# Whole-cell proteome of mock-treated mouse MutuDC dendritic cells (1 to 402 of 6444)

MutuDC is a mouse dendritic cell line that resembles type 1 conventional dendritic cells, the subset that excels at cross-presenting engulfed antigens on MHC class I. These cells were mock treated and then lysed whole for label-free proteomics. They served as the control in a study of perforin-2 (Mpeg1), a pore-forming protein that helps antigens escape from endocytic compartments.

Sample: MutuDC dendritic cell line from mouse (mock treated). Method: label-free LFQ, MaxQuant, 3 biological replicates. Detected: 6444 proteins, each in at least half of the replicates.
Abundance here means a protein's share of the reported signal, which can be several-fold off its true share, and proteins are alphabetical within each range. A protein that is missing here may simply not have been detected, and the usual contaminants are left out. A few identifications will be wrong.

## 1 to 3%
gene	name
Actb	Actin, cytoplasmic 1
Hspa8	Heat shock cognate 71 kDa protein
Myh9	Myosin-9

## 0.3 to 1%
symbol	description
Aldoa	Fructose-bisphosphate aldolase A
Atp5f1b	ATP synthase F(1) complex catalytic subunit beta, mitochondrial
Calr	Calreticulin
Cap1	Adenylyl cyclase-associated protein 1
Cfl1	Cofilin-1
Ckb	Creatine kinase B-type
Coro1a	Coronin-1A
Eef1a1	Elongation factor 1-alpha 1
Eef2	Elongation factor 2
Gapdh	Glyceraldehyde-3-phosphate dehydrogenase
Gdi2	Rab GDP dissociation inhibitor beta
H1-2	Histone H1.2
H2bc12/H2bc4/H2bc9/…	Histone H2B type 1-K
H4c1	Histone H4
Hist1h2ap/Hist1h2ao/Hist1h2an/…	Histone H2A type 1-P
Hnrnpa2b1	Heterogeneous nuclear ribonucleoproteins A2/B1
Hnrnpk	Heterogeneous nuclear ribonucleoprotein K
Hsp90aa1	Heat shock protein HSP 90-alpha
Hsp90ab1	Heat shock protein HSP 90-beta
Hsp90b1	Endoplasmin
Hspa5	Endoplasmic reticulum chaperone BiP
Hspd1	60 kDa heat shock protein, mitochondrial
Lcp1	Plastin-2
Ldha	L-lactate dehydrogenase A chain
Lmnb1	Lamin-B1
Mdh2	Malate dehydrogenase, mitochondrial
Ncl	Nucleolin
P4hb	Protein disulfide-isomerase
Pdia3	Protein disulfide-isomerase A3
Pkm	Pyruvate kinase PKM
Ppia	Peptidyl-prolyl cis-trans isomerase A
Prdx1	Peroxiredoxin-1
Taldo1	Transaldolase
Tkt	Transketolase
Tln1	Talin-1
Tuba1b	Tubulin alpha-1B chain
Tubb4b/Tubb4a	Tubulin beta-4B chain
Vcp	Transitional endoplasmic reticulum ATPase
Vim	Vimentin
Wdr1	WD repeat-containing protein 1
Ywhaz	14-3-3 protein zeta/delta

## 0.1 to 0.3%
symbol	protein name
Aars1	Alanine--tRNA ligase, cytoplasmic
Acadl	Long-chain specific acyl-CoA dehydrogenase, mitochondrial
Aco2	Aconitate hydratase, mitochondrial
Actn1	Alpha-actinin-1
Actn4	Alpha-actinin-4
Actr3	Actin-related protein 3
Anxa5	Annexin A5
Anxa6	Annexin A6
Arhgdia	Rho GDP-dissociation inhibitor 1
Arpc1b	Actin-related protein 2/3 complex subunit 1B
Arpc2	Actin-related protein 2/3 complex subunit 2
Atp5f1a	ATP synthase F(1) complex subunit alpha, mitochondrial
Calm3/Calm2/Calm1/…	Calmodulin-3
Canx	Calnexin
Capza2	F-actin-capping protein subunit alpha-2
Capzb	F-actin-capping protein subunit beta
Cct2	T-complex protein 1 subunit beta
Cct3	T-complex protein 1 subunit gamma
Cct4	T-complex protein 1 subunit delta
Cct5	T-complex protein 1 subunit epsilon
Cct6a	T-complex protein 1 subunit zeta
Cct7	T-complex protein 1 subunit eta
Cct8	T-complex protein 1 subunit theta
Cdc42	Cell division control protein 42 homolog
Clic1	Chloride intracellular channel protein 1
Cltc	Clathrin heavy chain 1
Cotl1	Coactosin-like protein
Crip1	Cysteine-rich protein 1
Ddx21	Nucleolar RNA helicase 2
Ddx39a	ATP-dependent RNA helicase DDX39A
Ddx3x/D1Pas1	ATP-dependent RNA helicase DDX3X
Ddx5	Probable ATP-dependent RNA helicase DDX5
Dhx9	ATP-dependent RNA helicase A
Dnah12	Dynein axonemal heavy chain 12
Dpysl2	Dihydropyrimidinase-related protein 2
Dync1h1	Cytoplasmic dynein 1 heavy chain 1
Eef1d	Elongation factor 1-delta
Eef1g	Elongation factor 1-gamma
Eif3a	Eukaryotic translation initiation factor 3 subunit A
Eif4a1	Eukaryotic initiation factor 4A-I
Eif5a	Eukaryotic translation initiation factor 5A-1
Eno1	Alpha-enolase
Eprs1	Bifunctional glutamate/proline--tRNA ligase
Erp29	Endoplasmic reticulum resident protein 29
Fasn	Fatty acid synthase
Fdps	Farnesyl pyrophosphate synthase
Gnai2	Guanine nucleotide-binding protein G(i) subunit alpha-2
Gnb2	Guanine nucleotide-binding protein G(I)/G(S)/G(T) subunit beta-2
Got2	Aspartate aminotransferase, mitochondrial
Gsn	Gelsolin
H1-5	Histone H1.5
H2-Ab1	H-2 class II histocompatibility antigen, A beta chain
Hmgb1	High mobility group protein B1
Hmgb2	High mobility group protein B2
Hnrnpa1	Heterogeneous nuclear ribonucleoprotein A1
Hnrnpa3	Heterogeneous nuclear ribonucleoprotein A3
Hnrnpc	Heterogeneous nuclear ribonucleoproteins C1/C2
Hnrnph1	Heterogeneous nuclear ribonucleoprotein H
Hnrnpl	Heterogeneous nuclear ribonucleoprotein L
Hnrnpm	Heterogeneous nuclear ribonucleoprotein M
Hnrnpu	Heterogeneous nuclear ribonucleoprotein U
Hspa4	Heat shock 70 kDa protein 4
Hspa9	Stress-70 protein, mitochondrial
Hspe1	10 kDa heat shock protein, mitochondrial
Inpp5d	Phosphatidylinositol 3,4,5-trisphosphate 5-phosphatase 1
Iqgap1	Ras GTPase-activating-like protein IQGAP1
Kpnb1	Importin subunit beta-1
Lgals1	Galectin-1
Lgals3	Galectin-3
Lsp1	Lymphocyte-specific protein 1
Macroh2a1	Core histone macro-H2A.1
Marcks	Myristoylated alanine-rich C-kinase substrate
Mcm3	DNA replication licensing factor MCM3
Mki67	Proliferation marker protein Ki-67
Mpeg1	Macrophage-expressed gene 1 protein
Msn	Moesin
Mybbp1a	Myb-binding protein 1A
Myl6	Myosin light polypeptide 6
Niban1	Protein Niban 1
Nme2	Nucleoside diphosphate kinase B
Npm1	Nucleophosmin
Pa2g4	Proliferation-associated protein 2G4
Pabpc1	Polyadenylate-binding protein 1
Pcbp1	Poly(rC)-binding protein 1
Pcna	Proliferating cell nuclear antigen
Pdia6	Protein disulfide-isomerase A6
Pfkp	ATP-dependent 6-phosphofructokinase, platelet type
Pfn1	Profilin-1
Pgam1	Phosphoglycerate mutase 1
Pgk1	Phosphoglycerate kinase 1
Ppp1ca	Serine/threonine-protein phosphatase PP1-alpha catalytic subunit
Ppp2r1a	Serine/threonine-protein phosphatase 2A 65 kDa regulatory subunit A alpha isoform
Psap	Prosaposin
Psme1	Proteasome activator complex subunit 1
Ptbp1	Polypyrimidine tract-binding protein 1
Ptma	Prothymosin alpha
Ptpn6	Tyrosine-protein phosphatase non-receptor type 6
Rab7a	Ras-related protein Rab-7a
Rack1	Small ribosomal subunit protein RACK1
Ran/Rasl2-9	GTP-binding nuclear protein Ran
Rpl12	Large ribosomal subunit protein uL11
Rpl15	Large ribosomal subunit protein eL15
Rpl17	Large ribosomal subunit protein uL22
Rpl3	Large ribosomal subunit protein uL3
Rpl4	Large ribosomal subunit protein uL4
Rpl6	Large ribosomal subunit protein eL6
Rpl7	Large ribosomal subunit protein uL30
Rpl7a	Large ribosomal subunit protein eL8
Rplp0	Large ribosomal subunit protein uL10
Rplp2	Large ribosomal subunit protein P2
Rpn1	Dolichyl-diphosphooligosaccharide--protein glycosyltransferase subunit 1
Rps12	Small ribosomal subunit protein eS12
Rps14	Small ribosomal subunit protein uS11
Rps17	Small ribosomal subunit protein eS17
Rps18	Small ribosomal subunit protein uS13
Rps2	Small ribosomal subunit protein uS5
Rps27a/Uba52/Ubb/…	Ubiquitin-ribosomal protein eS31 fusion protein
Rps3	Small ribosomal subunit protein uS3
Rps3a	Small ribosomal subunit protein eS1
Rps4x	Small ribosomal subunit protein eS4
Rps7	Small ribosomal subunit protein eS7
Rps8	Small ribosomal subunit protein eS8
Rpsa	Small ribosomal subunit protein uS2
S100a11	Protein S100-A11
Serbp1	SERPINE1 mRNA-binding protein 1
Sfpq	Splicing factor, proline- and glutamine-rich
Slc25a5	ADP/ATP translocase 2
Sri	Sorcin
Stip1	Stress-induced-phosphoprotein 1
Tagln2	Transgelin-2
Tcp1	T-complex protein 1 subunit alpha
Tmsb4x	Thymosin beta-4
Top2a	DNA topoisomerase 2-alpha
Tpi1	Triosephosphate isomerase
Tpm3	Tropomyosin alpha-3 chain
Tpm4	Tropomyosin alpha-4 chain
Tubb5	Tubulin beta-5 chain
Txn	Thioredoxin
Vars1	Valine--tRNA ligase
Wdfy4	WD repeat- and FYVE domain-containing protein 4
Ywhae	14-3-3 protein epsilon
Ywhag	14-3-3 protein gamma
Ywhah	14-3-3 protein eta

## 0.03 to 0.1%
gene name	protein
Abce1	ATP-binding cassette sub-family E member 1
Acly	ATP-citrate synthase
Actc1/Actg2/Acta2	Actin, alpha cardiac muscle 1
Actg1	Actin, cytoplasmic 2
Actr2	Actin-related protein 2
Ahcy	Adenosylhomocysteinase
Ahsa1	Activator of 90 kDa heat shock protein ATPase homolog 1
Alyref	THO complex subunit 4
Ap1b1	AP-1 complex subunit beta-1
Apobr	Apolipoprotein B receptor
Aprt	Adenine phosphoribosyltransferase
Arf1/Arf3	ADP-ribosylation factor 1
Arpc4	Actin-related protein 2/3 complex subunit 4
Arpc5	Actin-related protein 2/3 complex subunit 5
Atic	Bifunctional purine biosynthesis protein ATIC
Atp1a1	Sodium/potassium-transporting ATPase subunit alpha-1
Atp2a2	Sarcoplasmic/endoplasmic reticulum calcium ATPase 2
Banf1	Barrier-to-autointegration factor
Cacybp	Calcyclin-binding protein
Cand1	Cullin-associated NEDD8-dissociated protein 1
Caprin1	Caprin-1
Capza1	F-actin-capping protein subunit alpha-1
Cd74	H-2 class II histocompatibility antigen gamma chain
Chd4	Chromodomain-helicase-DNA-binding protein 4
Copa	Coatomer subunit alpha
Cs	Citrate synthase, mitochondrial
Cse1l	Exportin-2
Cyb5r3	NADH-cytochrome b5 reductase 3
Cyrib	CYFIP-related Rac1 interactor B
Dars1	Aspartate--tRNA ligase, cytoplasmic
Dbi	Acyl-CoA-binding protein
Ddb1	DNA damage-binding protein 1
Dhx15	ATP-dependent RNA helicase DHX15
Dnmt1	DNA (cytosine-5)-methyltransferase 1
Eef1b	Elongation factor 1-beta
Eftud2	116 kDa U5 small nuclear ribonucleoprotein component
Eif2s3x/Eif2s3y	Eukaryotic translation initiation factor 2 subunit 3, X-linked
Eif3b	Eukaryotic translation initiation factor 3 subunit B
Eif3c	Eukaryotic translation initiation factor 3 subunit C
Eif4a3	Eukaryotic initiation factor 4A-III
Eif4b	Eukaryotic translation initiation factor 4B
Eif4g1	Eukaryotic translation initiation factor 4 gamma 1
Elavl1	ELAV-like protein 1
Etfa	Electron transfer flavoprotein subunit alpha, mitochondrial
Fermt3	Fermitin family homolog 3
Fkbp4	Peptidyl-prolyl cis-trans isomerase FKBP4
Fus	RNA-binding protein FUS
G3bp1	Ras GTPase-activating protein-binding protein 1
Ganab	Neutral alpha-glucosidase AB
Glud1	Glutamate dehydrogenase 1, mitochondrial
Gm2a	Ganglioside GM2 activator
Gmps	GMP synthase [glutamine-hydrolyzing]
Gpi	Glucose-6-phosphate isomerase
H1-0	Histone H1.0
H1-1	Histone H1.1
H2-Aa	H-2 class II histocompatibility antigen, A-B alpha chain
H2ax	Histone H2AX
H2az2/H2az1	Histone H2A.V
H3c2/H3-3a/H3-5	Histone H3.2
Hadha	Trifunctional enzyme subunit alpha, mitochondrial
Hcls1	Hematopoietic lineage cell-specific protein
Hdlbp	Vigilin
Hint1	Adenosine 5'-monophosphoramidase HINT1
Hmgcs1	Hydroxymethylglutaryl-CoA synthase, cytoplasmic
Hmgn2	Non-histone chromosomal protein HMG-17
Hnrnpab	Heterogeneous nuclear ribonucleoprotein A/B
Hnrnpd	Heterogeneous nuclear ribonucleoprotein D0
Hnrnpf	Heterogeneous nuclear ribonucleoprotein F
Hnrnpul2	Heterogeneous nuclear ribonucleoprotein U-like protein 2
Hsph1	Heat shock protein 105 kDa
Hyou1	Hypoxia up-regulated protein 1
Iars1	Isoleucine--tRNA ligase, cytoplasmic
Ifi211	Interferon-activable protein 211
Impdh2	Inosine-5'-monophosphate dehydrogenase 2
Ipo5	Importin-5
Irf8	Interferon regulatory factor 8
Itgax	Integrin alpha-X
Itgb1	Integrin beta-1
Itgb2	Integrin beta-2
Kars1	Lysine--tRNA ligase
Kctd12	BTB/POZ domain-containing protein KCTD12
Khsrp	Far upstream element-binding protein 2
Lap3	Cytosol aminopeptidase
Lbr	Delta(14)-sterol reductase LBR
Man2b1	Lysosomal alpha-mannosidase
Matr3	Matrin-3
Mcm2	DNA replication licensing factor MCM2
Mcm4	DNA replication licensing factor MCM4
Mcm5	DNA replication licensing factor MCM5
Mcm6	DNA replication licensing factor MCM6
Mcm7	DNA replication licensing factor MCM7
Mdh1	Malate dehydrogenase, cytoplasmic
Mthfd1	C-1-tetrahydrofolate synthase, cytoplasmic
Mvp	Major vault protein
Myl12b/Myl9	Myosin regulatory light chain 12B
Naca	Nascent polypeptide-associated complex subunit alpha
Nacc1	Nucleus accumbens-associated protein 1
Nampt	Nicotinamide phosphoribosyltransferase
Nasp	Nuclear autoantigenic sperm protein
Nop58	Nucleolar protein 58
Nudc	Nuclear migration protein nudC
Numa1	Nuclear mitotic apparatus protein 1
Paics	Bifunctional phosphoribosylaminoimidazole carboxylase/phosphoribosylaminoimidazole succinocarboxamide synthetase
Palld	Palladin
Pcbp2	Poly(rC)-binding protein 2
Pdcd6ip	Programmed cell death 6-interacting protein
Pdia4	Protein disulfide-isomerase A4
Pgd	6-phosphogluconate dehydrogenase, decarboxylating
Phb1	Prohibitin 1
Pla2g4a	Cytosolic phospholipase A2
Plbd1	Phospholipase B-like 1
Plcg2	1-phosphatidylinositol 4,5-bisphosphate phosphodiesterase gamma-2
Ppib	Peptidyl-prolyl cis-trans isomerase B
Ppp1r13b	Apoptosis-stimulating of p53 protein 1
Prdx2	Peroxiredoxin-2
Prdx4	Peroxiredoxin-4
Prdx5	Peroxiredoxin-5, mitochondrial
Prkcsh	Glucosidase 2 subunit beta
Prmt1	Protein arginine N-methyltransferase 1
Prpf19	Pre-mRNA-processing factor 19
Prpf8	Pre-mRNA-processing-splicing factor 8
Psat1	Phosphoserine aminotransferase
Psma1	Proteasome subunit alpha type-1
Psma5	Proteasome subunit alpha type-5
Psma6	Proteasome subunit alpha type-6
Psma7/Psma8	Proteasome subunit alpha type-7
Psmb8	Proteasome subunit beta type-8
Psmc2	26S proteasome regulatory subunit 7
Psmd1	26S proteasome non-ATPase regulatory subunit 1
Psmd2	26S proteasome non-ATPase regulatory subunit 2
Psme2	Proteasome activator complex subunit 2
Ptges3	Prostaglandin E synthase 3
Ptprc	Receptor-type tyrosine-protein phosphatase C
Rab11b/Rab11a	Ras-related protein Rab-11B
Rab1b	Ras-related protein Rab-1B
Ranbp1	Ran-specific GTPase-activating protein
Ranbp2	E3 SUMO-protein ligase RanBP2
Rars1	Arginine--tRNA ligase, cytoplasmic
Rbbp7	Histone-binding protein RBBP7
Rbmxl1	RNA binding motif protein, X-linked-like-1
Rhoa	Transforming protein RhoA
Rnh1	Ribonuclease inhibitor
Rnpep	Aminopeptidase B
Rpl10a	Large ribosomal subunit protein uL1
Rpl11	Large ribosomal subunit protein uL5
Rpl13	Large ribosomal subunit protein eL13
Rpl13a	Large ribosomal subunit protein uL13
Rpl14	Large ribosomal subunit protein eL14
Rpl18	Large ribosomal subunit protein eL18
Rpl18a	Large ribosomal subunit protein eL20
Rpl19	Large ribosomal subunit protein eL19
Rpl21	Large ribosomal subunit protein eL21
Rpl23	Large ribosomal subunit protein uL14
Rpl23a	Large ribosomal subunit protein uL23
Rpl24	Large ribosomal subunit protein eL24
Rpl26	Large ribosomal subunit protein uL24
Rpl27	Large ribosomal subunit protein eL27
Rpl28	Large ribosomal subunit protein eL28
Rpl30	Large ribosomal subunit protein eL30
Rpl31	Large ribosomal subunit protein eL31
Rpl5	Large ribosomal subunit protein uL18
Rpl8	Large ribosomal subunit protein uL2
Rpl9	Large ribosomal subunit protein uL6
Rpn2	Dolichyl-diphosphooligosaccharide--protein glycosyltransferase subunit 2
Rps11	Small ribosomal subunit protein uS17
Rps13	Small ribosomal subunit protein uS15
Rps15a	Small ribosomal subunit protein uS8
Rps19	Small ribosomal subunit protein eS19
Rps21	Small ribosomal subunit protein eS21
Rps23	Small ribosomal subunit protein uS12
Rps26	Small ribosomal subunit protein eS26
Rps28	Small ribosomal subunit protein eS28
Rps5	Small ribosomal subunit protein uS7
Rps6	Small ribosomal subunit protein eS6
Rps9	Small ribosomal subunit protein uS4
Rrbp1	Ribosome-binding protein 1
Rrm1	Ribonucleoside-diphosphate reductase large subunit
Rtn1	Reticulon-1
Set	Protein SET
Sf3b1	Splicing factor 3B subunit 1
Sf3b3	Splicing factor 3B subunit 3
Sh3bp1	SH3 domain-binding protein 1
Shmt2	Serine hydroxymethyltransferase, mitochondrial
Shtn1	Shootin-1
Slc25a3	Solute carrier family 25 member 3
Smarca5	SWI/SNF-related matrix-associated actin-dependent regulator of chromatin subfamily A member 5
Smc4	Structural maintenance of chromosomes protein 4
Snd1	Staphylococcal nuclease domain-containing protein 1
Snrnp200	U5 small nuclear ribonucleoprotein 200 kDa helicase
Snx2	Sorting nexin-2
Sod1	Superoxide dismutase [Cu-Zn]
Srsf1	Serine/arginine-rich splicing factor 1
Srsf3	Serine/arginine-rich splicing factor 3
Ssb	Lupus La protein homolog
St13	Hsc70-interacting protein
Stmn1	Stathmin
Supt16h	FACT complex subunit SPT16
Syncrip	Heterogeneous nuclear ribonucleoprotein Q
Tbca	Tubulin-specific chaperone A
Tlr3	Toll-like receptor 3
Tmpo	Lamina-associated polypeptide 2, isoforms alpha/zeta
Tpr	Nucleoprotein TPR
Tpt1	Translationally-controlled tumor protein
Uba1	Ubiquitin-like modifier-activating enzyme 1
Uggt1	UDP-glucose:glycoprotein glucosyltransferase 1
Upf1	Regulator of nonsense transcripts 1
Uqcrc2	Cytochrome b-c1 complex subunit 2, mitochondrial
Vcl	Vinculin
Vdac1	Non-selective voltage-gated ion channel VDAC1
Vdac2	Non-selective voltage-gated ion channel VDAC2
Vdac3	Non-selective voltage-gated ion channel VDAC3
Vps35	Vacuolar protein sorting-associated protein 35
Ybx1	Y-box-binding protein 1
Ywhab	14-3-3 protein beta/alpha
Ywhaq	14-3-3 protein theta

Cytoskeletal proteins, chaperones, translation factors and histones lead the list, as expected for a cultured cell line. Haematopoietic cytoskeletal proteins such as plastin-2 (Lcp1) and coronin-1A are also among the most abundant, fitting the immune origin of the cells.